Title: Drosophila melanogaster Dmel\CG9331 Glyoxylate reductase/hydroxypyruvate reductase [Q8SZU0]

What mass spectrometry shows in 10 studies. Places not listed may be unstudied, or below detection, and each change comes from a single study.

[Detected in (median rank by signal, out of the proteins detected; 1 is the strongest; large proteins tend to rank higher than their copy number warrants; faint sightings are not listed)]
- prepupa | #230 of 6900 (1 study)
- larva | #420 of 5100 (2 studies, 340 to 500)
- whole body | #460 of 4300 (2 studies, 400 to 520)
- head | #580 of 5100 (2 studies, 480 to 670)
- testis | #820 of 5700 (1 study)
- flight muscle | #690 of 2200 (1 study)
- embryo | #590 of 1600 (1 study)

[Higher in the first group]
- P. entomophila infection (6 h) vs uninfected [dissected guts of adult male Drosophila melanogaster]: 2.1× (n=5)
- P. entomophila infection (16 h) vs uninfected [dissected guts of adult male Drosophila melanogaster]: 2.5× (n=5)
- P. entomophila infection (16 h) vs uninfected [dissected guts of adult female Drosophila melanogaster]: 3.2× (n=5)
- salm knockdown vs wild type [indirect flight muscles of adult Drosophila melanogaster]: 1.6× (n=2)